LOC_Os11g11020 (Expressed protein), Oryza sativa [Q2R8U1]

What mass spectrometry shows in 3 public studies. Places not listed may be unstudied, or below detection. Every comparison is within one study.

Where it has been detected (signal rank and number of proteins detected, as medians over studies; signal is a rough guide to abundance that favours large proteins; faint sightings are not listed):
- anther [#1100 of 1600 (1 study)]
- shoot (Oryza sativa with Rhizoctonia solani) [#2800 of 4300 (1 study)]
- shoot [#2900 of 4300 (1 study)]
- leaf [#4300 of 6200 (1 study)]